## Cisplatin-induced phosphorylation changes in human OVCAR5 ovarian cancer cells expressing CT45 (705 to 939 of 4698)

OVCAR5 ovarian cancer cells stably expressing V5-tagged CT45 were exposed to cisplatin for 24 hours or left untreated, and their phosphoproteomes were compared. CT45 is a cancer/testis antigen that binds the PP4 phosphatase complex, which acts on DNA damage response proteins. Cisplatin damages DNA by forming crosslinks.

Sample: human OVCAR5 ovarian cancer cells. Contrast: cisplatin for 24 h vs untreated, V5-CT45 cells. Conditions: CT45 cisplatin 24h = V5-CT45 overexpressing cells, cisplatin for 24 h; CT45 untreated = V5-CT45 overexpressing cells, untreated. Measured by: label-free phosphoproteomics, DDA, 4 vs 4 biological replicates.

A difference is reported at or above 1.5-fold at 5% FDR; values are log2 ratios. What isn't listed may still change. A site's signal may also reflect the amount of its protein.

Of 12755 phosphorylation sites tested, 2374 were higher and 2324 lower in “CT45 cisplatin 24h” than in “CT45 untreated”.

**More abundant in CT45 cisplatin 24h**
COIL S571 [P38432]: +2.3, 3/3 agree; ATXN2L S684 [Q8WWM7]: +2.3, 4/4 agree; CAVIN1 S202 and/or S203 [Q6NZI2]: +2.3, 4/4 agree; NHERF1 S294 [O14745]: +2.3, 4/4 agree; SRRM2 S1482 [Q9UQ35]: +2.3, 3/3 agree; TJP2 S400 [Q9UDY2]: +2.3, 4/4 agree; KDM3B S727 [Q7LBC6]: +2.3, 3/3 agree; USP34 S3358 [Q70CQ2]: +2.3, 4/4 agree; SP100 S407 [P23497]: +2.3, 4/4 agree; RBM15 S257 and/or S259 [Q96T37]: +2.3, 4/4 agree; TRA2A S86 and/or T88 [Q13595]: +2.3, 4/4 agree; PSIP1 S129 [O75475]: +2.3, 4/4 agree; PSD4 S1020 [Q8NDX1]: +2.3, 2/2 agree.
SRCAP T572 [Q6ZRS2]: +2.3, 4/4 agree; BRWD1 S1788 [Q9NSI6]: +2.3, 4/4 agree; DIDO1 S805 [Q9BTC0]: +2.3, 4/4 agree; MACC1 S116 [Q6ZN28]: +2.3, 4/4 agree; VCPIP1 S994 and/or S997 [Q96JH7]: +2.3, 4/4 agree; SRRM2 S1458 [Q9UQ35]: +2.3, 4/4 agree; CLK4 S138 [Q9HAZ1]: +2.3, 3/3 agree; PPP1R35 S47 [Q8TAP8]: +2.3, 4/4 agree; MCM2 T39 [P49736]: +2.3, 4/4 agree; MAP3K7 S455 [O43318]: +2.2, 2/2 agree; MSH6 S254 [P52701]: +2.2, 4/4 agree; HEXIM2 T32 [Q96MH2]: +2.2, 4/4 agree; COBLL1 T260 [Q53SF7]: +2.2, 2/2 agree.
PHLDB1 S583 [Q86UU1]: +2.2, 4/4 agree; MAPT Y711 [P10636]: +2.2, 2/2 agree; LUC7L2 S384 [Q9Y383]: +2.2, 4/4 agree; CHD2 S1369 [O14647]: +2.2, 4/4 agree; TRA2A S98 [Q13595]: +2.2, 4/4 agree; NUSAP1 T349 [Q9BXS6]: +2.2, 4/4 agree; ATAD1 S322 [Q8NBU5]: +2.2, 2/2 agree; SSH2 S466 [Q76I76]: +2.2, 3/3 agree; CMTR1 S28 [Q8N1G2]: +2.2, 4/4 agree; MIER1 S488 [Q8N108]: +2.2, 4/4 agree; PRKAR2A S78 [P13861]: +2.2, 4/4 agree; MYO18A S1974 [Q92614]: +2.2, 4/4 agree; CARMIL1 S1288 [Q5VZK9]: +2.2, 4/4 agree.
OGFR S585 [Q9NZT2]: +2.2, 4/4 agree; ZFC3H1 S1304 [O60293]: +2.2, 4/4 agree; PML S36 [P29590]: +2.2, 4/4 agree; PRKAR2A S80 [P13861]: +2.2, 4/4 agree; SIPA1L1 S1568 [O43166]: +2.2, 4/4 agree; CDCA5 T111 [Q96FF9]: +2.2, 4/4 agree; ARHGEF16 S9 [Q5VV41]: +2.2, 2/2 agree; SMTN S277 [P53814]: +2.2, 4/4 agree; MID1 S92 [O15344]: +2.2, 4/4 agree; ESYT2 S748 [A0FGR8]: +2.2, 2/2 agree; HSF1 S303 [Q00613]: +2.2, 4/4 agree; NCOA7 T210 [Q8NI08]: +2.2, 4/4 agree; MYO18A S1970 [Q92614]: +2.2, 4/4 agree.
SCAF11 S344 [Q99590]: +2.2, 2/2 agree; PALM2AKAP2 S385 [Q9Y2D5]: +2.2, 4/4 agree; HIRIP3 S199 [Q9BW71]: +2.2, 4/4 agree; GATAD2B T120 [Q8WXI9]: +2.2, 4/4 agree; SH3KBP1 S183 [Q96B97]: +2.2, 4/4 agree; MICAL3 S1156 [Q7RTP6]: +2.2, 4/4 agree; KDM2B S480 [Q8NHM5]: +2.2, 3/3 agree.

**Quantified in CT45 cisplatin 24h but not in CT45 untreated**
MARK2 S517 [Q7KZI7]: 4/4 replicates; LAT2 S44 and/or S51 [Q9GZY6]: 4/4 replicates; BAHD1 S184 [Q8TBE0]: 4/4 replicates; BCL7A S114 [Q4VC05]: 4/4 replicates; TP53BP1 S310 [Q12888]: 4/4 replicates; TEX10 T29 [Q9NXF1]: 4/4 replicates; MAGEB6 S152 [Q8N7X4]: 4/4 replicates; PRKD2 S203 [Q9BZL6]: 4/4 replicates; OSBPL11 S177 [Q9BXB4]: 4/4 replicates; LPIN1 S434 [Q14693]: 4/4 replicates; PCNX3 S493 [Q9H6A9]: 4/4 replicates; ZC3H13 S831 and/or S833 [Q5T200]: 4/4 replicates; IRF2BPL S334 [Q9H1B7]: 4/4 replicates; MDC1 S516 [Q14676]: 4/4 replicates; BCLAF1 S259 [Q9NYF8]: 4/4 replicates; TJP1 S294 [Q07157]: 4/4 replicates; YAP1 T141 [P46937]: 4/4 replicates; RIF1 T1806 [Q5UIP0]: 4/4 replicates; BMP2K S1032 [Q9NSY1]: 4/4 replicates; GTF2I S207 [P78347]: 4/4 replicates; RAI1 T1068 [Q7Z5J4]: 4/4 replicates; NPAT S1296 [Q14207]: 4/4 replicates; NUP98 S1771 [P52948]: 4/4 replicates; BAIAP2 S352 [Q9UQB8]: 4/4 replicates; TLK1 S94 [Q9UKI8]: 4/4 replicates.
CARMIL1 S1315 [Q5VZK9]: 4/4 replicates; FRMD3 T480 and/or S482 [A2A2Y4]: 4/4 replicates; SYMPK S1175 [Q92797]: 4/4 replicates; LARP1 S215 [Q6PKG0]: 4/4 replicates; LARP1 S220 [Q6PKG0]: 4/4 replicates; AKT1S1 S211 [Q96B36]: 4/4 replicates; CARMIL1 S1360 [Q5VZK9]: 4/4 replicates; SLC4A1AP S655 [Q9BWU0]: 4/4 replicates; CARMIL1 S1280 [Q5VZK9]: 4/4 replicates; NCOA3 S778 [Q9Y6Q9]: 4/4 replicates; SETD5 S591 [Q9C0A6]: 4/4 replicates; SLC7A6OS S273 [Q96CW6]: 4/4 replicates; EIF2AK3 S715 [Q9NZJ5]: 4/4 replicates; ABTB3 S65 [A6QL63]: 4/4 replicates; GRAMD2B T46 [Q96HH9]: 4/4 replicates; CRYBG2 S437 [Q8N1P7]: 4/4 replicates; ATP2B1 S1207 [P20020]: 4/4 replicates; CLDN12 S231 [P56749]: 4/4 replicates; THRAP3 S928 [Q9Y2W1]: 4/4 replicates; POGZ S410 [Q7Z3K3]: 4/4 replicates; NUP107 T46 [P57740]: 4/4 replicates; AKAP8 S112 [O43823]: 4/4 replicates; RNPEP S3 [Q9H4A4]: 4/4 replicates; ABLIM3 S373 [O94929]: 4/4 replicates; ABLIM3 S379 [O94929]: 4/4 replicates.
KCTD3 S711 [Q9Y597]: 4/4 replicates; NFIC S477 [P08651]: 4/4 replicates; SETD3 T14 [Q86TU7]: 4/4 replicates; PAFAH1B3 S2 [Q15102]: 4/4 replicates; SPRED2 S167 [Q7Z698]: 4/4 replicates; FKBP3 S100 [Q00688]: 4/4 replicates; CARMIL2 S1423 [Q6F5E8]: 4/4 replicates; LYSMD2 S31 [Q8IV50]: 4/4 replicates; CCDC9B S364 [Q6ZUT6]: 4/4 replicates.

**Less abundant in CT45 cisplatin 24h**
TELO2 S836 [Q9Y4R8]: -1.9, 4/4 agree; AKAP12 S381 [Q02952]: -1.9, 2/2 agree; VAPA S164 [Q9P0L0]: -1.9, 3/3 agree; ABCF1 S22 [Q8NE71]: -1.9, 4/4 agree; BYSL S167 [Q13895]: -1.9, 3/3 agree; LARP1 S548 [Q6PKG0]: -1.9, 4/4 agree; SBNO1 S794 [A3KN83]: -1.9, 4/4 agree; EIF4B S283 [P23588]: -1.9, 4/4 agree; MISP S78 [Q8IVT2]: -1.9, 3/3 agree; NHSL3 S322 [Q9P206]: -1.9, 3/3 agree; AKAP13 S790 [Q12802]: -1.9, 2/2 agree; AKAP13 S983 [Q12802]: -1.9, 3/3 agree; AP2M1 T156 [Q96CW1]: -1.9, 2/2 agree; PDS5B S1177 [Q9NTI5]: -1.9, 2/2 agree; CAVIN1 S167 [Q6NZI2]: -1.9, 4/4 agree; MAP3K7 S417 [O43318]: -1.9, 4/4 agree; H2AX S122 [P16104]: -1.9, 2/2 agree; STIP1 S481 [P31948]: -1.9, 4/4 agree; NCL S67 [P19338]: -1.9, 4/4 agree; LIMA1 S726 [Q9UHB6]: -1.9, 3/3 agree; CAST S133 [P20810]: -1.9, 4/4 agree.
CHAF1A S123 [Q13111]: -1.9, 4/4 agree; PLCB3 S1105 [Q01970]: -1.9, 4/4 agree; TRIM28 S489 [Q13263]: -1.9, 4/4 agree; EIF4G1 S314 [Q04637]: -1.9, 4/4 agree; GTF3C2 S220 [Q8WUA4]: -1.9, 4/4 agree; PRKAB2 S108 [O43741]: -1.9, 4/4 agree; AHNAK S5830 [Q09666]: -1.9, 4/4 agree; SLC4A7 S233 [Q9Y6M7]: -1.9, 4/4 agree; SRSF10 S106 [O75494]: -1.9, 4/4 agree; EMD S8 [P50402]: -1.9, 2/2 agree; CRACR2A S26 [Q9BSW2]: -1.9, 2/2 agree; ZNF316 S112 [A6NFI3]: -1.9, 4/4 agree; NEXN S243 [Q0ZGT2]: -1.9, 4/4 agree; R3HDM1 S187 [Q15032]: -1.9, 3/3 agree; CLIP1/CLIP2 S348 [P30622]: -1.8, 4/4 agree; ANXA2 S2 [P07355]: -1.8, 4/4 agree; HSP90AB1/HSP90AB3P/HSP90AB2P S532 [P08238]: -1.8, 2/2 agree; MAP2 S1799 [P11137]: -1.8, 4/4 agree; ARHGAP32 S682 [A7KAX9]: -1.8, 4/4 agree; RFFL S240 [Q8WZ73]: -1.8, 4/4 agree; SCAMP3 S32 [O14828]: -1.8, 3/3 agree.
ELOA S125 [Q14241]: -1.8, 4/4 agree; CAMSAP3 S1048 [Q9P1Y5]: -1.8, 2/2 agree; SGTB S295 [Q96EQ0]: -1.8, 4/4 agree; AKAP11 S18 [Q9UKA4]: -1.8, 4/4 agree; ZYX S143 [Q15942]: -1.8, 4/4 agree; APC S2449 [P25054]: -1.8, 4/4 agree; OSBPL3 S304 [Q9H4L5]: -1.8, 4/4 agree; TJAP1 S300 [Q5JTD0]: -1.8, 4/4 agree; CEP85 S17 [Q6P2H3]: -1.8, 2/2 agree; TMPO S354 [P42166]: -1.8, 4/4 agree; MOB1A T35 [Q9H8S9]: -1.8, 4/4 agree; CEP170 S958 [Q5SW79]: -1.8, 3/3 agree; LARP1 T526 [Q6PKG0]: -1.8, 4/4 agree; MRTFA S385 [Q969V6]: -1.8, 3/3 agree; A0A096LNZ0 S249 (AP2-associated protein kinase 1): -1.8, 3/3 agree; SLC19A1 S5 [P41440]: -1.8, 4/4 agree.

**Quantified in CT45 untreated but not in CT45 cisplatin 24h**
STRN S259 [O43815]: 4/4 replicates; VGLL4 S149 [Q14135]: 4/4 replicates; AXL S851 [P30530]: 4/4 replicates; HSP90AA1/HSP90AB1 S315 [P07900]: 4/4 replicates; SMAP1 S5 [Q8IYB5]: 4/4 replicates; TRIR S114 [Q9BQ61]: 4/4 replicates; CGN S338 [Q9P2M7]: 4/4 replicates; ZNF451 S838 [Q9Y4E5]: 4/4 replicates; DYNC1LI1 S398 [Q9Y6G9]: 4/4 replicates; AHNAK S886 [Q09666]: 4/4 replicates; SYNJ2 S1191 [O15056]: 4/4 replicates; TRIP11 S464 [Q15643]: 4/4 replicates; ABL1 S569 [P00519]: 4/4 replicates; SPIRE2 S371 [Q8WWL2]: 4/4 replicates; XRCC6 T455 [P12956]: 4/4 replicates; DDX10 S539 [Q13206]: 4/4 replicates; FAM83B S869 [Q5T0W9]: 4/4 replicates; ZFP36 S186 [P26651]: 4/4 replicates; VCL S272 [P18206]: 4/4 replicates; SH2B3 S103 [Q9UQQ2]: 4/4 replicates; CCNYL1/CCNY S88 [Q8N7R7]: 4/4 replicates; KIDINS220 S918 [Q9ULH0]: 4/4 replicates; ATAD5 S356 [Q96QE3]: 4/4 replicates; RPP38 S253 [P78345]: 4/4 replicates.
MED1 S1302 [Q15648]: 4/4 replicates; CDC42EP3 S108 [Q9UKI2]: 4/4 replicates; SVIL S253 [O95425]: 4/4 replicates; AHNAK S18 [Q09666]: 4/4 replicates; KATNIP S691 [O60303]: 4/4 replicates; ESF1 S134 [Q9H501]: 4/4 replicates; FIP1L1 S259 [Q6UN15]: 4/4 replicates; CXADR S346 [P78310]: 4/4 replicates; SPATS2 S480 [Q86XZ4]: 4/4 replicates; TIMM44 S180 [O43615]: 4/4 replicates; EIF3A S584 [Q14152]: 4/4 replicates; MSH3 S33 [P20585]: 4/4 replicates; GTSE1 S734 [Q9NYZ3]: 4/4 replicates; GPSM2 S483 [P81274]: 4/4 replicates; CARMIL1 S1067 [Q5VZK9]: 4/4 replicates; CHAMP1 S344 [Q96JM3]: 4/4 replicates; LLGL1 S1040 [Q15334]: 4/4 replicates; SEC61B S49 [P60468]: 4/4 replicates; TTC7A S647 [Q9ULT0]: 4/4 replicates; PIP5K1A S458 [Q99755]: 4/4 replicates; MDM1 S263 [Q8TC05]: 4/4 replicates; PARP10 S431 [Q53GL7]: 4/4 replicates; TBC1D8 S1036 [O95759]: 4/4 replicates; OTUD4 S905 [Q01804]: 4/4 replicates.
SLC35G2 S4 [Q8TBE7]: 4/4 replicates; EIF4B S359 [P23588]: 4/4 replicates; ZNF639 S88 [Q9UID6]: 4/4 replicates; CENPQ S249 [Q7L2Z9]: 4/4 replicates; AHNAK S3483 [Q09666]: 4/4 replicates; BEND3 S54 [Q5T5X7]: 4/4 replicates; EPS15L1 S672 [Q9UBC2]: 4/4 replicates; LMNB1 S158 [P20700]: 4/4 replicates; HYCC1 S415 [Q9BYI3]: 4/4 replicates; RP2 S28 [O75695]: 4/4 replicates; DOT1L S1213 [Q8TEK3]: 4/4 replicates.